**Tubulin beta-2A chain (TUBB2A) in Macaca fascicularis**

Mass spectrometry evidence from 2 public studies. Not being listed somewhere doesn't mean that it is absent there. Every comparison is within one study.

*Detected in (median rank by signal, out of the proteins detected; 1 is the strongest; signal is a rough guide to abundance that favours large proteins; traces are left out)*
- cerebral cortex [no. 7 of 5300 (1 study)]
- spinal cord [no. 11 of 5200 (1 study)]
- liver [no. 210 of 4300 (1 study)]